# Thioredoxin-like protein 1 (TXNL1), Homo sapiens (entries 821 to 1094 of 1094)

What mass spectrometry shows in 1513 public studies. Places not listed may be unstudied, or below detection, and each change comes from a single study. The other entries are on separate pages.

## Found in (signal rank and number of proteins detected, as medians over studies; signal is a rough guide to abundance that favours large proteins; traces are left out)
MDA-MB-231-LM2 cells  rank 2100 of 5600 (1 study)
GSC456 glioblastoma stem cells  rank 2300 of 7000 (1 study)
UPMM3 cells  rank 1600 of 3200 (1 study)
iPSC-derived cardioids  rank 2000 of 4600 (1 study)
air-liquid interface bronchial epithelial cultures (Homo sapiens with Rhinovirus C)  rank 1300 of 1900 (1 study)
pleura  rank 2200 of 5500 (1 study)
OKF6/TERT1 cells  rank 1900 of 4100 (1 study)
brown adipocytes  rank 1700 of 3100 (1 study)
differentiated neurons  rank 1700 of 3200 (1 study)
MDA-MB-435 cells  rank 1400 of 2000 (1 study)
Mast97 cells  rank 2900 of 8700 (1 study)
UPMM2 cells  rank 1800 of 3000 (1 study)
MAST109 cells  rank 3000 of 8700 (1 study)
TIG-3 cells  rank 2700 of 6700 (1 study)
OV231 cells  rank 2800 of 7200 (1 study)
melanoma tumor  rank 1700 of 2700 (1 study)
lung adenocarcinoma cells  rank 2900 of 7100 (2 studies, 740 to 5100)
SF188 cells  rank 1800 of 2800 (1 study)
CHME3 cells  rank 2100 of 3800 (1 study)
cervical squamous cell carcinoma cells  rank 2800 of 6300 (1 study)
KCNR cells  rank 3300 of 8700 (1 study)
BxPC-3 cells  rank 2100 of 3300 (3 studies, 680 to 2100)
spleen  rank 2100 of 3200 (1 study)
intracellular in epithelial cells (Pseudomonas aeruginosa with Homo sapiens)  rank 2400 of 4200 (1 study)
D283 Med cells  rank 3600 of 9600 (1 study)
RERF-LC-KJ cells  rank 2100 of 3300 (1 study)
KURAMOCHI cells  rank 2700 of 5100 (1 study)
HFF cells infected with parasites (Toxoplasma gondii with Homo sapiens)  rank 2400 of 4000 (1 study)
C3A cells  rank 2300 of 3400 (1 study)
N/TERT-1 keratinocytes  rank 3600 of 6900 (1 study)
proximal tubular epithelial cells  rank 4000 of 6400 (1 study)

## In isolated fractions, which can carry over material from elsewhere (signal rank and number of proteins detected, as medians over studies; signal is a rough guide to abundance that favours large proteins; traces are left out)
MDS-L cells, nucleus  rank 160 of 2400 (1 study)
fibroblasts, cytosol  rank 290 of 6100 (1 study)
fibroblasts, cytosol (Homo sapiens with Murine respirovirus)  rank 310 of 5900 (1 study)
virions (Zaire ebolavirus with Homo sapiens)  rank 290 of 3300 (1 study)
HPDE cells, culture medium  rank 250 of 2000 (1 study)
salivary pellicle, pellicle  rank 130 of 450 (1 study)
U937 cells, culture medium  rank 300 of 2100 (1 study)
MDA-MB-231 cells, extracellular vesicles  rank 300 of 2000 (1 study)
MDA-MB-231 cells, cytosol  rank 440 of 4200 (1 study)
aorta, anion exchange early peak  rank 240 of 1200 (1 study)
foreskin fibroblasts, cytoplasm  rank 550 of 5900 (1 study)
LS1034 cells, culture medium  rank 540 of 5700 (1 study)
cancer-associated myofibroblasts, culture medium  rank 230 of 1000 (1 study)
MIA PaCa-2 cells, soluble fraction  rank 320 of 2000 (1 study)
engineered vascular tissue, ECM-enriched extract (guanidine)  rank 660 of 7800 (1 study)
angular gyrus, sarkosyl-insoluble fraction  rank 480 of 4000 (1 study)
BLaER1 cells, chromatin  rank 520 of 4800 (1 study)
MIA PaCa-2 cells, culture medium  rank 390 of 2600 (2 studies, 360 to 410)
retina, lysis buffer extract  rank 510 of 4400 (1 study)
fibroblasts, culture medium  rank 320 of 1700 (1 study)
RKO cells, culture medium  rank 370 of 2200 (1 study)
HUVEC, culture medium  rank 440 of 3100 (1 study)
engineered vascular tissue, soluble extract  rank 720 of 8100 (1 study)
iPSC-derived cardiomyocytes, culture medium  rank 310 of 1500 (1 study)
seminal plasma, extracellular vesicles  rank 390 of 2200 (1 study)
amniotic epithelial cells, culture medium  rank 250 of 890 (1 study)
BEAS-2B cells, cytoplasm  rank 530 of 3800 (1 study)
glioblastoma cells, culture medium  rank 430 of 2300 (2 studies, 400 to 460)
hemodialysis filter membrane eluate, eluate  rank 290 of 1000 (1 study)
HEK293F cells, cytosol  rank 490 of 2900 (1 study)
fetal cortex cerebroids, cellular CHAPS-soluble fraction  rank 490 of 2700 (1 study)
substantia nigra, neuromelanin granules  rank 400 of 1800 (1 study)
SW480 cells, culture medium  rank 680 of 5100 (1 study)
MHCC97L cells, culture medium  rank 320 of 1100 (1 study)
LoVo cells, culture medium  rank 440 of 2100 (1 study)
HCT116 cells, culture medium  rank 470 of 2400 (2 studies, 400 to 540)
induced pluripotent stem cells, culture medium  rank 380 of 1600 (1 study)
MEG-01 cells, secretome  rank 470 of 2300 (1 study)
THP-1 cells, culture medium  rank 430 of 2000 (1 study)
OE21 cells, culture medium  rank 340 of 1200 (1 study)
PANC-1 cells, culture medium  rank 530 of 2800 (1 study)
HCT116 cells, cytoplasm  rank 540 of 3000 (2 studies, 450 to 640)
MDA-MB-231 cells, membranes  rank 670 of 4300 (1 study)
breast cancer cell lines, culture medium  rank 390 of 1500 (1 study)
myotubes, culture medium  rank 510 of 2500 (1 study)
C-33 A cells, cytoplasm  rank 490 of 2300 (1 study)
MHCC97L cells, extracellular vesicles  rank 400 of 1500 (1 study)
naive pluripotent stem cells, chromatin  rank 800 of 5600 (1 study)
HIPEC cells, extracellular vesicles (Homo sapiens with Human betaherpesvirus 5)  rank 510 of 2300 (1 study)
brain microvascular endothelial cells, culture medium  rank 440 of 1700 (1 study)
lung cancer cell lines, culture medium  rank 700 of 4100 (1 study)
HCT116 cells, extracellular vesicles  rank 470 of 1800 (1 study)
IMR-90 cells, soluble fraction  rank 920 of 7100 (1 study)
neutrophils, cytosol  rank 430 of 1500 (1 study)
MHCCLM3 cells, extracellular vesicles  rank 420 of 1500 (1 study)
SUIT-2 cells, culture medium  rank 480 of 1900 (1 study)
MIA PaCa-2 cells, membranes  rank 530 of 2300 (1 study)
KG-1a cells, SMA-resistant membranes  rank 580 of 2700 (1 study)
cancer-associated fibroblasts, culture medium  rank 730 of 4100 (1 study)
A549 cells, late endosomes (Homo sapiens with Influenza A virus)  rank 990 of 7200 (1 study)
platelets, secretome  rank 510 of 1900 (1 study)
Jurkat cells, extracellular vesicles  rank 800 of 4600 (1 study)
angular gyrus, Sarkosyl-soluble fraction  rank 760 of 4000 (1 study)
MDA-MB-231 cells, culture medium  rank 640 of 2800 (2 studies, 640 to 650)
HIPEC cells, extracellular vesicles  rank 580 of 2200 (1 study)
retina, RIPA buffer extract  rank 840 of 4600 (1 study)
kidney organoids, cellular fraction  rank 810 of 4100 (1 study)
pancreatic stellate cells, culture medium  rank 580 of 2100 (1 study)
kidney organoids, extracellular matrix  rank 770 of 3500 (1 study)
frontal cortex, sarkosyl-insoluble fraction  rank 600 of 2100 (1 study)
3D bone model, culture medium  rank 620 of 2300 (1 study)
HEK293 cells, cytosol  rank 770 of 3500 (1 study)
MDA-MB-468 cells, culture medium  rank 640 of 2400 (1 study)
HT-29 cells, culture medium  rank 610 of 2200 (1 study)
PC-3 cells, extracellular vesicles  rank 790 of 3600 (1 study)
lung, soluble fraction  rank 630 of 2300 (1 study)
BxPC-3 cells, culture medium  rank 670 of 2600 (1 study)
Man-13 embryonic stem cells, culture medium  rank 640 of 2300 (1 study)
pancreatic ductal adenocarcinoma cells, secretome  rank 740 of 3100 (1 study)
fetal cortex cerebroids, soluble ECM fraction  rank 720 of 2800 (1 study)
iPSC-derived astrocytes, culture medium  rank 760 of 3100 (1 study)
iPSC-derived motor neurons, synaptosomes  rank 790 of 3300 (1 study)
apoptotic bodies, extracellular vesicles  rank 660 of 2200 (1 study)
IMR-90 cells, insoluble fraction  rank 1200 of 7300 (1 study)
KE-37 cells, centrosomes  rank 760 of 3000 (1 study)
hippocampus, lysis buffer extract  rank 920 of 4300 (1 study)
LNCaP cells, extracellular vesicles  rank 890 of 3800 (1 study)
pancreatic cancer cell lines, culture medium  rank 930 of 4100 (1 study)
HNSCC cell lines, culture medium  rank 810 of 3000 (1 study)
HEK293T cells, lysosomes  rank 770 of 2700 (1 study)
HEK293 cells, soluble fraction  rank 970 of 4300 (1 study)
U2OS cells, nucleus  rank 830 of 3100 (1 study)
MCF7 cells, extracellular vesicles  rank 780 of 2600 (1 study)
K562 cells, lysosomal insoluble fraction  rank 910 of 3600 (1 study)
ASC52telo cells, extracellular vesicles  rank 940 of 3700 (1 study)
colorectal cancer organoids, culture medium  rank 950 of 3700 (1 study)
A549 cells, early endosomes (Homo sapiens with Influenza A virus)  rank 1400 of 7400 (1 study)
iPSC-derived cortical neurons, insoluble fraction  rank 900 of 3200 (1 study)
neuroblastoma xenograft, plasma membrane  rank 1000 of 4300 (1 study)
MDA-MB-231 cells, nucleus  rank 1100 of 4600 (1 study)
iPSC-derived astrocytes, extracellular vesicles  rank 1000 of 3600 (1 study)
colorectal cancer cell lines, culture medium  rank 1100 of 4100 (1 study)
Huh7 cells, cytoplasm  rank 1300 of 5700 (1 study)
white matter, extracellular vesicles  rank 1000 of 3500 (1 study)
NB-EBC1 cells, plasma membrane  rank 1300 of 5000 (1 study)
cerebral cortex, synaptoneurosomes  rank 1400 of 5400 (1 study)
HEK293F cells, cytoplasm  rank 1500 of 5700 (1 study)
fibroblasts, nucleus  rank 1700 of 6600 (1 study)
fibroblasts, nucleus (Homo sapiens with Murine respirovirus)  rank 1700 of 6600 (1 study)
metastatic melanoma tissue, extracellular vesicles  rank 1700 of 6000 (1 study)
HEK293T cells, microsomes  rank 1800 of 6400 (1 study)
fibroblasts, organelles (Homo sapiens with Murine respirovirus)  rank 2000 of 6700 (1 study)

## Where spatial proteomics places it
proteasome  U2OS cells, HEK293 cells, iPSC-CMs, CFBE41o- cells, A549 cells
cytoplasm  MRC-5 cells, fibroblasts, HCT116 cells
cytosol  HFFF2 cells, THP-1 cells, iNeurons, HaCaT cells

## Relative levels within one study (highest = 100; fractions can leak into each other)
haematopoietic and lymphoid cancer cell lines 100, prostate cancer cell lines 61, autonomic ganglia cancer cell lines 55, kidney cancer cell lines 43, down to upper aerodigestive tract cancer cell lines 24
SUM149PT cells 100, CAL-51 cells 76, HCC1419 cells 69, T47D cells 66, down to MDA-MB-157 cells 48
liver sinusoidal endothelial cells 100, hepatic stellate cells 48, Kupffer cells 38, hepatocytes 20
HEL92.1.7 cells 100, KG-1a cells 90, UT-7 cells 90, ME-1 cells 88, down to OCI-AML5 cells 34
COR-L24 cells 100, TT cells 69, KYSE-270 cells 26, SU.86.86 cells 19
MIA PaCa-2 cells 100, Hs 766T cells 48, PL45 cells 23, AsPC-1 cells 11
fractions of trophectoderm stem cells: whole 100, extracellular vesicles 75
SK-N-AS cells 100, Jurkat cells 62, HEK293T cells 40, CAL-33 cells 38
HCT116 cells 100, RPE1 cells 78, U2OS cells 68, HEK293T cells 48
BLM cells 100, SK-MEL-2 cells 89, NCI-H2030 cells 86, Jurkat cells 82, down to LPS141 cells 31
MIA PaCa-2 cells 100, HPAC cells 91, PANC-1 cells 59, SW1990 cells 48, down to AsPC-1 cells 40
PLC/PRF/5 cells 100, HLE cells 93, HuH-1 cells 90, Huh7 cells 86, down to PH5CM-LTb1 cells 48
GIN31 cells 100, GIN8 cells 92, GIN28 cells 48, astrocytes 42
SK-OV-3 cells 100, JHOC-5 cells 75, NIH:OVCAR-3 cells 72, OVSAHO cells 51, down to KURAMOCHI cells 16
bone marrow reticulocytes 100, reticulocytes 90, red blood cells 36
fractions of neural stem cells: cytosol 100, whole 87, nucleus 43
fractions of HEK293T cells: microsomes 100, whole 96, REEP5-positive ER membrane vesicles 49
fractions of aorta: anion exchange early peak 100, anion exchange late peak 23, whole extract 22

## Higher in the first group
human 22Rv1 prostate cancer cells; PeS-9 (4 µM, 48 h) vs DMSO vehicle: 1.5-fold (n=3)
human 22Rv1 prostate cancer cells vs human RWPE-1 benign prostate epithelial cells; 22Rv1 prostate cancer cells vs benign RWPE-1 cells, both in MEM: 2.6-fold (n=3)
human A375 melanoma cells; BRAF inhibitor-resistant vs sensitive A375 cells: 1.6-fold (n=3)
ascending colon biopsies from pediatric patients; Crohn's disease affected area vs control: 1.7-fold (n=32)
human ASC/TERT1 adipose-derived mesenchymal stem cells carrying an empty vector; osteogenic induction for 14 days vs growth medium (day 0), mock control cells: 2.7-fold (n=3)
human ASC/TERT1 adipose-derived mesenchymal stem cells carrying a control shRNA vector; osteogenic induction for 14 days vs growth medium (day 0), control shRNA cells: 1.7-fold (n=3)
primary B cells isolated from human peripheral blood and cultured; EBV infection (2 days) vs uninfected: 1.3-fold (n=3)
primary B cells isolated from human peripheral blood and cultured; EBV infection (4 days) vs uninfected: 1.5-fold (n=3)
primary B cells isolated from human peripheral blood and cultured; EBV infection (7 days) vs uninfected: 1.5-fold (n=3)
primary B cells isolated from human peripheral blood and cultured; EBV infection (14 days) vs uninfected: 1.6-fold (n=3)
primary B cells isolated from human peripheral blood and cultured; EBV infection (28 days) vs uninfected: 1.6-fold (n=3)
human BT-549 breast cancer cells vs human MCF-10A breast epithelial cells; BT-549 triple-negative breast cancer cells vs non-tumorigenic MCF-10A cells: 2-fold (n=9)
human Calu-3 cells; SARS-CoV-2 infection (24 h) vs mock: 1.5-fold (n=3)
cerebrospinal fluid from human donors; 0.1% blood spike-in vs no blood: 22-fold (n=4)
cerebrospinal fluid from human donors; 1% blood spike-in vs no blood: 320-fold (n=4)
primary chronic lymphocytic leukemia B cells from peripheral blood of patients, cultured ex vivo; 96 h after BCR stimulation vs before stimulation: 1.5-fold (n=6)
10-week cortical organoids differentiated from human induced pluripotent stem cells vs human induced pluripotent stem cells (UCLiOO017-A-1 line); cortical organoids (IDMA medium) vs undifferentiated iPSCs: 2.4-fold (n=3)
10-week cortical organoids differentiated from human induced pluripotent stem cells vs human induced pluripotent stem cells (UCLiOO017-A-1 line); cortical organoids (BrainPhys medium) vs undifferentiated iPSCs: 1.9-fold (n=3)
human HCT116 colorectal cancer cells; BRG1 knockout after 8 months vs early time point: 2-fold (n=2)
human HEK293 cells; MFN2-FLAG re-expression vs MFN2 knockout: 1.5-fold (n=5)
human HEK293T cells; MG132 vs DMSO in cysteine-free medium: 1.8-fold (n=4)
human Huh7.5 hepatoma cells transduced with lentivirus; dengue virus 2 infection vs mock, in empty-vector control cells: 1.6-fold (n=5)
H9 human embryonic stem cells differentiating into induced neurons by NGN2 induction; day 8 vs day 0 of neuronal differentiation: 1.5-fold (n=2)
H9 human embryonic stem cells differentiating into induced neurons by NGN2 induction; day 10 vs day 0 of neuronal differentiation: 1.4-fold (n=2)
human JMSU1 bladder cancer cells; erdafitinib-resistant vs parental: 2-fold (n=3)
lysosomes isolated by Lyso-IP from human K562 CRISPRi cells (total lysosomal extract); ATP6V1E1 knockdown vs non-targeting control: 1.5-fold (n=3)
adjacent non-tumour kidney tissue from patients with chromophobe renal cell carcinoma; chromophobe renal cell carcinoma tumour vs adjacent healthy kidney tissue: 2-fold (n=10)
liver tissue of hepatocellular carcinoma patients; hepatocellular carcinoma tumor vs matched adjacent non-tumor tissue: 1.9-fold (n=8)
RIPA-soluble protein fraction of human liver tissue; severe alcohol-related hepatitis vs healthy liver: 1.8-fold (n=11)
RIPA-soluble protein fraction of human liver tissue; alcohol-related cirrhosis vs healthy liver: 1.7-fold (n=11)
human LNCaP prostate cancer cells vs human RWPE-1 benign prostate epithelial cells; LNCaP prostate cancer cells vs benign RWPE-1 cells, both in MEM: 1.9-fold (n=3)
surgically resected lung tissue from lung adenocarcinoma patients; lung adenocarcinoma vs matched adjacent normal lung: 2-fold (n=22)
human OVCAR-8 ovarian cancer cells; ATG9A knockout vs sgGAL4 control: 1.6-fold (n=3)
formalin-fixed paraffin-embedded pancreas tissue from people; acinar cell carcinoma vs normal: 1.5-fold (n=9)
human PC3 prostate cancer cells vs human RWPE-1 benign prostate epithelial cells; PC3 prostate cancer cells vs benign RWPE-1 cells, both in MEM: 2.5-fold (n=3)
human induced pluripotent stem cell-derived retinal pigment epithelium monolayers; 48 h after enzymatic dissociation vs undissociated monolayer: 1.4-fold (n=3)
human SUM159 breast cancer cells; MZ1-resistant vs parental: 2.1-fold (n=4)
in vitro stimulated primary human T cells; chronic vs acute stimulation at day 8: 1.5-fold (n=3)
post-mortem middle temporal lobe grey matter from human donors; early-onset Alzheimer's disease vs age-matched cognitively unimpaired younger controls: 2.1-fold (n=11)
extracellular vesicles from human U266 multiple myeloma cells vs extracellular vesicles from human MM.1s multiple myeloma cells; U266 EVs vs MM.1s EVs: 2.8-fold (n=3)
human U-2 OS osteosarcoma cells; 32 °C vs 37 °C in CPSF6 knockdown cells: 1.5-fold (n=4)
urine of people in living kidney transplantation; recipients 4 weeks after transplantation vs donors before transplantation: 2.2-fold (n=23)

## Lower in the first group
human 22Rv1 prostate cancer cells expressing CRISPRi; PTGES3 CRISPRi knockdown vs control sgRNA: 1.6-fold (n=3)
human BEAS-2B bronchial epithelial cells; 5 µM sodium arsenite (24 h) vs untreated: quantified only in untreated (n=9)
human bone marrow-derived mesenchymal stromal cells expanded in culture; adipogenic differentiation (14 days) vs undifferentiated: 2.6-fold (n=5)
human cerebral organoids derived from stem cells; day 25 vs day 0 of differentiation: 1.3-fold (n=4)
cultured human cells; STM METTL3 inhibitor vs DMSO: 1.3-fold (n=4)
conditioned medium of human DiFi colorectal cancer cells; 3D bioreactor vs 2D plate culture, supermeres: 9.8-fold (n=3)
laser-microdissected epithelial cells from human fallopian tube lesions and high-grade serous carcinoma; invasive carcinoma vs FOXJ1-negative epithelium: 1.7-fold (n=6)
human HCC827 lung adenocarcinoma cells; gefitinib-resistant HCC827/GR vs parental HCC827: 2.1-fold (n=3)
human HCT116 colorectal carcinoma cells; auranofin vs untreated control: quantified only in control (n=3)
human HEK293 Flp-In T-REx cells; ILE-Deg-tFT expression vs no fusion protein: 1.6-fold (n=4)
human induced pluripotent stem cells undergoing hepatogenic differentiation; day 12 of hepatogenic differentiation vs day 0 undifferentiated: 2.1-fold (n=4)
human induced pluripotent stem cells undergoing hepatogenic differentiation; day 12 of HC3X differentiation vs day 0 undifferentiated: 2-fold (n=4)
human induced pluripotent stem cells undergoing hepatogenic differentiation; day 20 of HC3X differentiation vs day 0 undifferentiated: 2-fold (n=4)
human HMC3 microglial cells; narciclasine (24 h) vs DMSO: 1.6-fold (n=3)
human HT-1080 cells; PSTK knockout vs wild type, both treated with BSO: 2-fold (n=5)
human HT-1080 cells; BSO vs untreated, in PSTK knockout cells: 1.6-fold (n=5)
human Huh7 hepatoma cells; 10 mM FAC with copper vs untreated: 1.7-fold (n=4)
human Huh7 hepatoma cells; 10 mM FAC with copper vs 10 mM FAC alone: 1.5-fold (n=4)
induced hepatocytes differentiated from human iPSCs in culture vs human induced pluripotent stem cells; induced hepatocytes vs iPSCs, both control: 1.8-fold (n=5)
human hiPSC-derived Ngn2-induced neurons vs human hiPSCs; Ngn2-induced neurons (18 days) vs hiPSCs: 1.7-fold (n=2)
human NGN3-inducible iPSC-derived neurons (NGN3m line) differentiated in culture; day 5 vs day 0 of doxycycline-induced NGN3 differentiation: 1.5-fold (n=3)
human NGN3-inducible iPSC-derived neurons (NGN3m line) differentiated in culture; day 5 vs day 3 of doxycycline-induced NGN3 differentiation: 1.5-fold (n=3)
human Ff-I01 iPSCs differentiated into hepatocyte-like cells in 2D culture; day 7 of differentiation vs day 0 iPSCs: 1.8-fold (n=3)
human Ff-I01 iPSCs differentiated into hepatocyte-like cells in 2D culture; day 9 of differentiation vs day 0 iPSCs: 1.9-fold (n=3)
human Ff-I01 iPSCs differentiated into hepatocyte-like cells in 2D culture; day 11 of differentiation vs day 0 iPSCs: 2.6-fold (n=3)
human Ff-I01 iPSCs differentiated into hepatocyte-like cells in 2D culture; day 13 of differentiation vs day 0 iPSCs: 3-fold (n=3); this study has 2 more such comparisons
immortalized human KM155C25 skeletal muscle satellite cells; differentiation day 4 (96 h) vs proliferating myoblasts (day -1): 1.4-fold (n=3)
human MDA-MB-231 breast cancer cells; palbociclib (7 days) vs DMSO, in serum-containing medium: 1.4-fold (n=2)
human MDA-MB-435 cells; CPYPP (10 µM, 24 h) vs untreated: 6.3-fold (n=2)
human PaTu-8902 pancreatic cancer cells; 500 nM brequinar (7 days) vs DMSO: 1.3-fold (n=3)
human erythrocytes isolated from peripheral blood vs human circulating reticulocytes isolated from peripheral blood; erythrocytes vs circulating reticulocytes: 2.5-fold (n=4)
human RKO colon carcinoma cells; auranofin vs untreated control: 15-fold (n=3)
human SH-SY5Y neuroblastoma cells; retinoic acid in 10% FBS for 6 days vs undifferentiated: 1.9-fold (n=3)
human SH-SY5Y neuroblastoma cells; retinoic acid then retinoic acid plus TPA in 10% FBS for 6 days vs undifferentiated: 1.8-fold (n=3)
human SH-SY5Y neuroblastoma cells; retinoic acid in 3% FBS for 6 days vs undifferentiated: 1.7-fold (n=3)
human SW620 colorectal adenocarcinoma cells vs human SW480 colorectal adenocarcinoma cells; SW620 vs SW480 cells: 2.2-fold (n=3)
formalin-fixed paraffin-embedded testis biopsies from men with azoospermia; Sertoli cell only syndrome vs obstructive azoospermia with normal spermatogenesis: 2.4-fold (n=9)
human WERI-RB1 retinoblastoma cells; etoposide-resistant WERI-ETOR vs parental WERI-RB1: 1.8-fold (n=5)

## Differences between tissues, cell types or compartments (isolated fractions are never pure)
guanidine-HCl extracts of thoracic aortic aneurysm tissue from patients; anion exchange early peak vs protein extract: 4.6-fold higher (n=3)
guanidine-HCl extracts of thoracic aortic aneurysm tissue from patients; anion exchange late peak vs early peak: 4-fold lower (n=3)
extracellular vesicles isolated by density gradient from postmortem brain tissue of individuals with Alzheimer's disease; density fraction 4 (endo-lysosomal-enriched EVs) vs fraction 1 (plasma membrane-enriched EVs): 1.7-fold lower (n=8)
extracellular vesicles isolated by density gradient from postmortem brain tissue of individuals with Alzheimer's disease; density fraction 8 vs fraction 1: 2.2-fold lower (n=5)
Homo sapiens culture medium; CAF secretome vs colorectal cancer cell secretome: 1.5-fold higher (n=9)
Homo sapiens CD4+ T cells; nucleus vs cytosol, resting cells: 3.9-fold lower (n=3)
Homo sapiens CD4+ T cells; membrane/organelle fraction vs cytosol, resting cells: 2.7-fold lower (n=3)
cortical brain tissue of healthy adult humans; isolated cerebral vessels vs bulk cortical tissue: 4.1-fold lower (n=4)
Homo sapiens cultured cells; nucleus vs cytoplasm in mock-infected cells: 19-fold lower (n=4)
conditioned medium of human DiFi colorectal cancer cells; supermeres vs extracellular vesicle pellet, 3D culture: 7.4-fold lower (n=3)
laser-capture microdissected formalin-fixed lung tissue from humans; fibroblastic foci vs IPF alveoli: 2.2-fold higher (n=12)
Homo sapiens foreskin fibroblasts; nuclear vs cytoplasmic fraction, mock-infected: 2.5-fold lower (n=3)
Homo sapiens HEK293F cells; nuclear fraction vs cytoplasmic fraction: 3.8-fold lower (n=4)
Homo sapiens; Huh-7 Lunet hepatoma cells vs HEK293 cells: 1.8-fold higher (n=4)
Homo sapiens; HUVECs vs iPSCs: 1.8-fold higher (n=3)
Homo sapiens; hiPS cells vs HEK293 cells, both carrying inducible KRAB-dCas9: 2.3-fold higher (n=3)
Homo sapiens; KURAMOCHI vs OVSAHO cells: 3.2-fold lower (n=6)
Homo sapiens; KURAMOCHI vs NIHOVCAR3 cells: 4.6-fold lower (n=6)
Homo sapiens; KURAMOCHI vs CAOV3 cells: 3.1-fold lower (n=6)
Homo sapiens; liver sinusoidal endothelial cells vs hepatocytes: 4.5-fold higher (n=3)
Homo sapiens; MCF-7 vs HEK293 cells: 1.8-fold lower (n=3)
extracellular vesicles from human MDA-MB-231 breast cancer cells; MoVes vs small EVs: 1.8-fold higher (n=3)
human neural stem cells; nucleus vs whole cell input: 1.7-fold lower (n=4)
human neural stem cells; nucleus vs cytosol: 2.1-fold lower (n=4)
Homo sapiens; PC3 vs 22RV1 cells, both vehicle controls in full medium: 2-fold higher (n=2)

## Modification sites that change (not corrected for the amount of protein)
K102 acetylation (O43396): human HAP1 cells; HDAC3 knockout with catalytically inactive HDAC3 vs wild type: 1.4-fold lower (n=3)
K104 ubiquitination (GlyGly-Lys) (O43396): human A549-ACE2 cells; SARS-CoV-2 infection (24 h) vs mock: 3-fold higher (n=4)
S113 phosphorylation (O43396): differentiated human SGBS adipocytes at day 12; 2 µM rosiglitazone vs solvent control: quantified only in solvent (n=4)
S113 phosphorylation (O43396): differentiated human SGBS adipocytes at day 12 vs human SGBS preadipocytes; differentiated adipocytes (solvent) vs preadipocytes: quantified only in solvent (n=4)
S9 phosphorylation (O43396): human ML-1 cells; 10% serum (10 min) vs untreated: 2.6-fold lower (n=4)